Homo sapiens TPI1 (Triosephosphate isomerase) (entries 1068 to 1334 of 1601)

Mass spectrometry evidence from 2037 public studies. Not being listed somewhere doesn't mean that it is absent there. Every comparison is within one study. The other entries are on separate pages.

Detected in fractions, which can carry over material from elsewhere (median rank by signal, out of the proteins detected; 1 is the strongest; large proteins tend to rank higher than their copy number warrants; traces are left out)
• BT-549 cells, extracellular vesicles — rank 9 of 110 (1 study)
• 16HBE14o- cells, microvesicles — rank 53 of 3800 (1 study)
• JEG-3 cells, extracellular vesicles (Homo sapiens with Zika virus) — rank 35 of 1600 (1 study)
• U2OS cells, mitochondria-enriched membranes — rank 54 of 3900 (1 study)
• naive pluripotent stem cells, chromatin — rank 66 of 5600 (1 study)
• SU-DHL-5 cells, chromatin — rank 52 of 3400 (1 study)
• THP-1 macrophages, culture medium — rank 31 of 1200 (3 studies, 20 to 78)
• kidney organoids, cellular fraction — rank 58 of 4100 (1 study)
• HEK293 cells, culture medium — rank 42 of 1900 (2 studies, 24 to 60)
• H3255 cells, culture medium — rank 28 of 840 (1 study)
• HNSCC cell lines, culture medium — rank 54 of 3000 (1 study)
• Huh7 cells, culture medium — rank 38 of 1400 (1 study)
• activated naive B cells, cytoplasm — rank 24 of 560 (1 study)
• HBEC3-KT cells, culture medium — rank 22 of 460 (1 study)
• SUIT-2 cells, culture medium — rank 45 of 1900 (1 study)
• MDA-MB-231 cells, culture medium — rank 51 of 2300 (4 studies, 41 to 160)
• liver, S9 fraction — rank 31 of 850 (1 study)
• pancreatic cancer stem cells, culture medium — rank 40 of 1400 (1 study)
• kidney organoids, extracellular matrix — rank 64 of 3500 (1 study)
• mesenchymal stromal cells, extracellular vesicles — rank 52 of 2200 (1 study)
• H522 cells, culture medium — rank 40 of 1300 (1 study)
• BJ fibroblasts, protein aggregates — rank 44 of 1500 (1 study)
• frontal cortex, sarkosyl-insoluble fraction — rank 43 of 1400 (2 studies, 27 to 59)
• neutrophils, cytosol — rank 45 of 1500 (1 study)
• HCC4006 cells, culture medium — rank 34 of 850 (1 study)
• HUVEC, extracellular vesicles (Homo sapiens with Zika virus) — rank 30 of 660 (1 study)
• LNCaP cells, extracellular vesicles — rank 73 of 3800 (1 study)
• PLB-985 cells, extracellular vesicles — rank 46 of 1500 (1 study)
• HIPEC cells, extracellular vesicles (Homo sapiens with Human betaherpesvirus 5) — rank 57 of 2300 (1 study)
• HCT116 cells, membranes — rank 68 of 3100 (2 studies, 63 to 74)
• HPDE H6c7 cells, culture medium — rank 28 of 510 (1 study)
• NCI-H2081 cells, culture medium — rank 47 of 1400 (1 study)
• COLO 205 cells, extracellular vesicles — rank 57 of 2100 (1 study)
• PLB-985 cells, extracellular vesicles (Homo sapiens with Aspergillus fumigatus) — rank 49 of 1500 (1 study)
• HCA2 fibroblasts, cytosol — rank 22 of 300 (1 study)
• endothelial cell-pericyte junctions, cell-cell junctions — rank 33 of 630 (1 study)
• fibroblasts, mitochondria-enriched membranes — rank 78 of 3100 (1 study)
• MHCC97L cells, extracellular vesicles — rank 54 of 1500 (1 study)
• hTERT-RPE1 cells, culture medium — rank 33 of 540 (1 study)
• dental pulp stem cells, culture medium — rank 68 of 2300 (1 study)
• appendix, lysosome-enriched fraction — rank 66 of 2100 (1 study)
• SW1573 cells, culture medium — rank 45 of 970 (1 study)
• DiFi cells, supermeres — rank 48 of 1100 (2 studies, 12 to 84)
• C91/PL cells, virions (Homo sapiens with Human T-lymphotropic virus 1) — rank 67 of 2100 (1 study)
• MDA-MB-231 cells, exosomes — rank 34 of 530 (1 study)
• HIPEC cells, extracellular vesicles — rank 70 of 2200 (1 study)
• glomerulus, cellular fraction — rank 71 of 2300 (1 study)
• Caco-2 cells, extracellular vesicles — rank 61 of 1700 (1 study)
• endometrial stromal cells, culture medium — rank 37 of 620 (1 study)
• AsPC-1 cells, culture medium — rank 55 of 1300 (1 study)
• LAPC-4 cells, extracellular vesicles — rank 110 of 5600 (1 study)
• HCC4011 cells, culture medium — rank 44 of 850 (1 study)
• leukocyte- and platelet-rich fibrin, culture medium — rank 46 of 900 (1 study)
• Brodmann area 39 cortex, sarkosyl-insoluble fraction — rank 54 of 1200 (1 study)
• trophectoderm stem cells, extracellular vesicles — rank 74 of 2300 (1 study)
• HS-5 cells, culture medium — rank 68 of 1900 (1 study)
• adipocytes, culture medium — rank 62 of 1600 (1 study)
• U937-derived macrophages, culture medium — rank 21 of 180 (1 study)
• A549 cells, cytosol — rank 23 of 210 (1 study)
• H1650 cells, culture medium — rank 43 of 730 (1 study)
• MCF10A cells, extracellular vesicles — rank 46 of 820 (4 studies, 36 to 110)
• gastric mucus, mucus — rank 50 of 970 (1 study)
• HepaRG cells, culture medium — rank 41 of 640 (1 study)
• hippocampus, RIPA buffer extract — rank 100 of 4200 (1 study)
• neutrophils, culture medium — rank 11 of 45 (1 study)
• Kelly cells, culture medium — rank 43 of 690 (1 study)
• liver, RIPA-soluble fraction — rank 78 of 2200 (1 study)
• keratinocytes, culture medium — rank 62 of 1400 (2 studies, 57 to 66)
• glioma cells, extracellular vesicles — rank 52 of 980 (1 study)
• dermal fibroblasts, culture medium — rank 64 of 1500 (2 studies, 51 to 77)
• MDA-MB-468 cells, culture medium — rank 86 of 2400 (1 study)
• neutrophils, neutrophil extracellular traps — rank 35 of 400 (2 studies, 22 to 48)
• OMM2.5 cells, extracellular vesicles — rank 70 of 1600 (1 study)
• cingulate gyrus, sarkosyl-insoluble fraction — rank 58 of 1100 (1 study)
• K562 cells, NP-40-soluble fraction — rank 130 of 5400 (1 study)
• MOLM-14 cells, extracellular vesicles — rank 96 of 2800 (1 study)
• YTS-1 cells, extracellular vesicles — rank 37 of 410 (1 study)
• NB-19 cells, culture medium — rank 50 of 750 (1 study)
• brain, sarkosyl-insoluble fraction — rank 91 of 2500 (1 study)
• PANC-1 cells, culture medium — rank 73 of 1600 (3 studies, 13 to 210)
• adipose-derived mesenchymal stem cells, culture medium — rank 30 of 270 (1 study)
• brain, total lysate — rank 60 of 1100 (1 study)
• A549 cells, late endosomes (Homo sapiens with Influenza A virus) — rank 160 of 7200 (1 study)
• bone marrow mesenchymal stromal cells, culture medium — rank 62 of 1100 (2 studies, 58 to 66)
• H2228 cells, culture medium — rank 69 of 1300 (1 study)
• substantia nigra pars compacta, neuromelanin granules — rank 65 of 1200 (1 study)
• retina, extracellular vesicles — rank 68 of 1300 (1 study)
• bronchial epithelial cells, apical secretome — rank 43 of 500 (1 study)
• bronchoalveolar lavage fluid, depleted of abundant proteins — rank 66 of 1200 (2 studies, 15 to 120)
• induced pluripotent stem cells, mitochondria-enriched membranes — rank 110 of 3300 (1 study)
• ASC52telo cells, extracellular vesicles — rank 120 of 3700 (1 study)
• LoVo cells, extracellular vesicles — rank 86 of 2000 (1 study)
• mesenchymal stem cells, culture medium — rank 62 of 950 (1 study)
• HCT116 cells, extracellular vesicles — rank 71 of 1200 (2 studies, 48 to 94)
• prefrontal cortex, large extracellular vesicles — rank 66 of 1100 (1 study)
• cancer-associated fibroblasts, culture medium — rank 97 of 2300 (2 studies, 80 to 110)
• placenta, culture medium — rank 39 of 360 (1 study)
• SW480 cells, extracellular vesicles — rank 84 of 1600 (2 studies, 30 to 140)
• podocytes, integrin adhesion complexes — rank 35 of 280 (1 study)
• adipose-derived stem cells, culture medium — rank 56 of 700 (1 study)
• blood vessel organoids, secretome — rank 49 of 510 (1 study)
• dermis, salt-extractable matrix — rank 55 of 640 (1 study)
• liver, mitochondria — rank 50 of 520 (1 study)
• engineered vascular tissue, ECM-enriched extract (guanidine) — rank 190 of 7800 (1 study)
• bone marrow mesenchymal stem cells, culture medium — rank 61 of 760 (2 studies, 14 to 110)
• stem cells from human exfoliated deciduous teeth, culture medium — rank 100 of 2100 (1 study)
• colorectal cancer organoids, culture medium — rank 140 of 3700 (1 study)
• brain white matter, myelin — rank 150 of 4600 (1 study)
• regulatory T cells, extracellular vesicles — rank 66 of 840 (1 study)
• MDA-MB-231 cells, sheddome supernatant — rank 100 of 2100 (1 study)
• platelets, secretome — rank 100 of 1900 (1 study)
• adipose-derived mesenchymal stromal cells, culture medium — rank 68 of 870 (4 studies, 36 to 120)
• PC-3 cells, extracellular vesicles — rank 73 of 1000 (3 studies, 35 to 81)
• RPE-1 cells, culture medium — rank 38 of 270 (2 studies, 21 to 55)
• lung, soluble fraction — rank 110 of 2300 (1 study)
• H69AR cells, membranes — rank 67 of 830 (1 study)
• prefrontal cortex, small extracellular vesicles — rank 49 of 440 (1 study)
• U2OS cells, mitochondrial membranes — rank 140 of 3600 (1 study)
• breast cancer bone metastatic cells, Dact1 condensates — rank 78 of 1100 (1 study)
• H1703 cells, culture medium — rank 79 of 1100 (1 study)
• umbilical cord mesenchymal stem cells, extracellular vesicles — rank 27 of 120 (1 study)
• skin, cellular extract — rank 94 of 1500 (1 study)
• hBMSC-TERT cells, culture medium — rank 33 of 180 (1 study)
• HEK293T cells, microsomes — rank 200 of 6400 (1 study)
• angular gyrus, sarkosyl-insoluble fraction — rank 210 of 7500 (1 study)
• stomach, ultrafiltrate below 10 kDa — rank 100 of 1700 (1 study)
• HCC4018 cells, culture medium — rank 96 of 1500 (1 study)
• blood, depleted of abundant proteins — rank 67 of 710 (1 study)
• apoptotic bodies, extracellular vesicles — rank 120 of 2200 (1 study)
• KU812 cells, RNA-binding proteome — rank 99 of 1400 (1 study)
• CD4+ T cells, extracellular vesicles — rank 85 of 1000 (1 study)
• iPSC-derived astrocytes, culture medium — rank 150 of 3100 (1 study)
• caudate nucleus, extracellular vesicles — rank 80 of 840 (1 study)
• MDA-MB-231 cells, extracellular vesicles — rank 96 of 1200 (9 studies, middle half 70 to 120)
• HBEC34-KT cells, culture medium — rank 100 of 1400 (1 study)
• T cells, extracellular vesicles — rank 67 of 560 (1 study)
• substantia nigra, neuromelanin granules — rank 120 of 1800 (1 study)
• mesenchymal progenitors, culture medium — rank 39 of 190 (1 study)
• fibroblasts, culture medium — rank 64 of 510 (2 studies, 28 to 100)
• urine, extracellular vesicles — rank 96 of 1100 (11 studies, middle half 48 to 170)
• platelets, extracellular vesicles — rank 83 of 810 (1 study)
• pancreatic cancer cell lines, cell surface — rank 170 of 3600 (1 study)
• H1975 cells, culture medium — rank 92 of 920 (2 studies, 55 to 130)
• HEK293T cells, culture medium — rank 120 of 1600 (1 study)
• prefrontal cortex, extracellular vesicles — rank 89 of 820 (1 study)
• amniotic fluid, extracellular vesicles — rank 180 of 3400 (3 studies, 180 to 280)
• iPSC-derived motor neurons, synaptosomes — rank 180 of 3300 (1 study)
• saliva, extracellular vesicles — rank 88 of 720 (2 studies, 40 to 140)
• spinal cord, insoluble fraction — rank 86 of 690 (1 study)
• primary hepatocytes, culture medium — rank 98 of 870 (1 study)
• CD8+ T cells, extracellular vesicles — rank 80 of 580 (1 study)
• PANC-1 cells, extracellular vesicles — rank 170 of 2500 (1 study)
• fibroblasts, virions (human cytomegalovirus with Homo sapiens) — rank 67 of 400 (1 study)
• BxPC-3 cells, extracellular vesicles — rank 210 of 3600 (2 studies, 160 to 250)
• stomach, ultrafiltrate fraction (<10 kDa) — rank 70 of 410 (1 study)
• AC16 cells, extracellular vesicles — rank 160 of 2000 (1 study)
• articular cartilage explants, culture medium — rank 74 of 460 (1 study)
• MCF7 cells, cytosol — rank 99 of 810 (1 study)
• placental mesenchymal stromal cells, extracellular vesicles — rank 100 of 880 (1 study)
• cerebral cortex, synaptoneurosomes — rank 260 of 5400 (1 study)
• cerebral organoids, extracellular vesicles — rank 130 of 1300 (1 study)
• aorta, whole extract — rank 130 of 1200 (1 study)
• spinal microtissues, culture medium — rank 100 of 830 (1 study)
• aqueous humor, depleted of abundant proteins — rank 84 of 530 (1 study)
• MCF7 cells, nucleus — rank 120 of 980 (1 study)
• hemodialysis filter membrane eluate, eluate — rank 120 of 1000 (1 study)
• iPSC-derived cortical neurons, insoluble fraction — rank 210 of 3200 (1 study)
• DOK cells, migrasomes — rank 180 of 2300 (1 study)
• IMR-90 cells, culture medium — rank 62 of 270 (1 study)
• spinal cord, synaptoneurosomes — rank 280 of 5500 (1 study)
• virions (Human betaherpesvirus 5 with Homo sapiens) — rank 180 of 2300 (2 studies, 170 to 200)
• MDA-MB-231 cells, perchloric acid-soluble fraction — rank 91 of 540 (1 study)
• ARPE-19 cells, extracellular vesicles — rank 160 of 1700 (1 study)
• A3.01 cells, extracellular vesicles — rank 110 of 770 (1 study)
• brain microvascular endothelial cells, extracellular vesicles (Homo sapiens with Escherichia coli) — rank 140 of 1200 (1 study)
• lung microvascular endothelial cells, culture medium — rank 69 of 300 (1 study)
• Huh7 cells, cytoplasm — rank 300 of 5700 (1 study)
• aortic valve, extracellular vesicles — rank 120 of 900 (1 study)
• SH-SY5Y cells, mitochondria — rank 220 of 3000 (1 study)
• SK-MEL-147 cells, extracellular vesicles — rank 90 of 500 (1 study)
• metastatic melanoma tissue, extracellular vesicles — rank 320 of 6000 (1 study)
• NALM-6 cells, SMA-resistant membranes — rank 98 of 580 (1 study)
• brain microvascular endothelial cells, extracellular vesicles — rank 160 of 1500 (3 studies, 160 to 180)
• osteochondral explant culture medium, culture medium — rank 87 of 450 (1 study)
• aorta, heparin cation exchange peak — rank 180 of 1900 (1 study)
• liver, microsomes — rank 260 of 3800 (1 study)
• hippocampus, extracellular vesicles — rank 120 of 870 (1 study)
• HUVEC, extracellular matrix deposit — rank 170 of 1700 (1 study)
• KG-1a cells, SMA-resistant membranes — rank 220 of 2700 (1 study)
• breast, extracellular matrix — rank 100 of 540 (1 study)
• kidney tubulointerstitium, cellular fraction — rank 200 of 2000 (1 study)
• HEK293F cells, sucrose cushion pellet — rank 200 of 2000 (1 study)
• U2OS cells, microtubule-enriched residue — rank 240 of 2800 (1 study)
• MCF-7 cells, extracellular vesicles — rank 200 of 2000 (5 studies, 10 to 390)
• HEK293T cells, FUS droplets — rank 220 of 2400 (1 study)
• A549 cells, early endosomes (Homo sapiens with Influenza A virus) — rank 400 of 7400 (1 study)
• HL-60 cells, nucleus — rank 190 of 1600 (2 studies, 150 to 220)
• endothelial cells, extracellular vesicles — rank 160 of 1100 (1 study)
• BJAB cells, cell surface — rank 150 of 940 (1 study)
• HEK293F cells, nucleus — rank 350 of 5100 (1 study)
• HEK293T cells, mitochondria — rank 260 of 2800 (2 studies, 190 to 330)
• HEK293F cells, microsomes — rank 290 of 3500 (1 study)
• aorta, anion exchange late peak — rank 170 of 1200 (1 study)
• skin, amyloid fibril extract — rank 210 of 1900 (1 study)
• RPE1 cells, DNA-protein cross-links — rank 230 of 2200 (1 study)
• HEK293 cells, mitochondria — rank 270 of 2900 (7 studies, 180 to 690)
• cardiac progenitor cells, extracellular vesicles — rank 160 of 1100 (1 study)
• liver, low-speed pellet — rank 310 of 3600 (1 study)
• Jurkat cells, SMA-resistant membranes — rank 200 of 1500 (1 study)
• atherosclerotic plaque, culture medium — rank 110 of 470 (1 study)
• retinal pigment epithelium, mitochondria-enriched fraction — rank 340 of 4100 (1 study)
• MDA-MB-231 cells, membranes — rank 350 of 4300 (1 study)
• keratinocytes, integrin adhesion complexes — rank 210 of 1500 (1 study)
• salivary pellicle, pellicle — rank 120 of 450 (1 study)
• brain, extracellular matrix — rank 200 of 1200 (1 study)
• HEK293T cells, lysosomes — rank 300 of 2700 (1 study)
• natural killer cells, extracellular vesicles — rank 150 of 700 (1 study)
• cerebral cortex, insoluble fraction — rank 200 of 1200 (1 study)
• MRC-5 cells, membranes — rank 170 of 870 (1 study)
• primary NK cells, extracellular vesicles — rank 240 of 1700 (1 study)
• blood plasma, extracellular vesicles — rank 170 of 840 (6 studies, 51 to 660)
• ascites, extracellular vesicles — rank 240 of 1600 (2 studies, 90 to 380)
• H1299 cells, nuclear inclusions — rank 340 of 3300 (1 study)
• trophectoderm stem cells, cell surface — rank 190 of 1000 (1 study)
• carotid atherosclerotic plaque, extracellular vesicles — rank 190 of 980 (2 studies, 170 to 200)
• KE-37 cells, centrosomes — rank 330 of 3000 (1 study)
• cerebrospinal fluid, depleted of abundant proteins — rank 170 of 750 (3 studies, 88 to 200)
• CD14+ monocytes, cell surface — rank 140 of 500 (1 study)
• K562 cells, extracellular vesicles — rank 260 of 1700 (2 studies, 200 to 320)
• skeletal muscle, mitochondria-enriched fraction — rank 210 of 1100 (1 study)
• MDA-MB-231 cells, mitochondria — rank 290 of 2100 (1 study)
• HCT116 cells, nucleus — rank 380 of 3500 (3 studies, 79 to 590)
• HEK293 cells, polysome fractions 9-10 — rank 340 of 2900 (1 study)
• umbilical vein endothelial cells, mitochondria (Homo sapiens with Acinetobacter baumannii) — rank 320 of 2600 (1 study)
• aorta, anion exchange early peak — rank 220 of 1200 (1 study)
• liver, RIPA-insoluble fraction — rank 260 of 1600 (1 study)
• trophectoderm stem cells, nanovesicles — rank 300 of 2100 (1 study)
• MIHA cells, extracellular vesicles — rank 280 of 1800 (1 study)
• BEAS-2B cells, nucleus — rank 400 of 3600 (1 study)
• umbilical vein endothelial cells, mitochondria — rank 360 of 2900 (1 study)
• SH-SY5Y cells, extracellular neuromelanin-like granules — rank 300 of 1900 (1 study)
• IMR-90 cells, lysosomes — rank 250 of 1300 (1 study)
• virions (Zaire ebolavirus with Homo sapiens) — rank 400 of 3300 (1 study)
• kidney tubulointerstitium, extracellular matrix-enriched fraction — rank 280 of 1500 (1 study)
• NB-EBC1 cells, plasma membrane — rank 500 of 5000 (1 study)
• NCI-H358 tumoroids, extracellular matrix extract — rank 360 of 2500 (1 study)
• T47D cells, mitochondria — rank 330 of 2100 (1 study)
• Jurkat cells, nucleus — rank 320 of 1900 (1 study)
• MRC-5 cells, extracellular vesicles — rank 220 of 860 (2 studies, 170 to 270)
• HEK293 cells, extracellular vesicles — rank 210 of 770 (1 study)
• HEK293T cells, extracellular vesicles — rank 370 of 2300 (4 studies, 150 to 580)
• blood plasma, depleted of abundant proteins — rank 360 of 2200 (5 studies, 170 to 600)
• endometrial tumor, extracellular vesicles — rank 230 of 900 (1 study)
• Jurkat cells, extracellular vesicles — rank 500 of 4100 (2 studies, 69 to 940)
• AGS cells, extracellular vesicles — rank 300 of 1400 (1 study)
• BxPC-3 cells, extracellular vesicles (Homo sapiens with Rattus norvegicus) — rank 250 of 960 (1 study)
• BLaER1 cells, chromatin — rank 560 of 4800 (1 study)
• lung, insoluble fraction — rank 300 of 1400 (1 study)
• HL-60 cells, SMA-resistant membranes — rank 300 of 1400 (1 study)
• breast adipose tissue, extracellular vesicles — rank 400 of 2300 (1 study)
• AGS cells, extracellular vesicles (Homo sapiens with Helicobacter pylori) — rank 330 of 1600 (1 study)
• MIA PaCa-2 cells, membranes — rank 400 of 2300 (1 study)
• pancreatic cancer cell lines, nucleus — rank 450 of 2800 (1 study)
• RL95-2 cells, extracellular vesicles — rank 320 of 1400 (1 study)
• substantia nigra, synaptosomes — rank 280 of 1100 (1 study)
• MCF7 cells, membrane and organelle fraction — rank 370 of 1800 (1 study)
• cerebral cortex, microvessels — rank 690 of 6100 (1 study)